Equus caballus LGALS1 – Galectin

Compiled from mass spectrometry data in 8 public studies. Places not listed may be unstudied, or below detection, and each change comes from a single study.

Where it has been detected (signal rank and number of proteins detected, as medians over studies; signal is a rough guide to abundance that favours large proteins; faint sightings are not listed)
* endometrium; rank 17 of 2000 (1 study)
* myofibroblasts; rank 56 of 3200 (1 study)
* dental pulp; rank 31 of 880 (1 study)
* left atrium; rank 89 of 3100 (3 studies, 40 to 310)
* superficial digital flexor tendon; rank 120 of 4600 (1 study)
* common digital extensor tendon; rank 120 of 3800 (1 study)
* right atrium; rank 130 of 3900 (2 studies, 64 to 200)
* deep digital flexor tendon; rank 170 of 3900 (1 study)
* left ventricle; rank 240 of 3600 (2 studies, 150 to 330)
* right ventricle; rank 300 of 4600 (1 study)
* articular cartilage; rank 890 of 3000 (1 study)

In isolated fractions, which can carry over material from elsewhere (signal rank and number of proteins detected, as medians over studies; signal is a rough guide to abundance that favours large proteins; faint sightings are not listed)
* co-culture, culture medium; rank 84 of 600 (1 study)
* myofibroblasts, culture medium; rank 150 of 610 (1 study)

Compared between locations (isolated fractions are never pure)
* deep digital flexor tendon vs common digital extensor tendon, in Equus caballus: 1.5-fold lower (n=19)